# Oryza sativa Os05g0108800 Cytochrome b5

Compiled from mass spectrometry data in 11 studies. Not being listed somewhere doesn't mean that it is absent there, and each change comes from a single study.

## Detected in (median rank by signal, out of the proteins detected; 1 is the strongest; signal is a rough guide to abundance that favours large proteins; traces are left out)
• shoot [#380 of 4300 (1 study)]
• shoot (Oryza sativa with Rhizoctonia solani) [#380 of 4300 (1 study)]
• anther [#330 of 1700 (1 study)]
• seedling [#640 of 4200 (1 study)]
• cultured cells [#760 of 1900 (1 study)]
• leaf [#1800 of 6200 (7 studies, 250 to 3600)]
• seed [#2500 of 6000 (1 study)]

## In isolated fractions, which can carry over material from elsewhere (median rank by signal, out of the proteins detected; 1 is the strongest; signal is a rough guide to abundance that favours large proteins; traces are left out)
• shoot, extracellular vesicles [#640 of 3900 (1 study)]
• shoot, extracellular vesicles (Oryza sativa with Rhizoctonia solani) [#620 of 3300 (1 study)]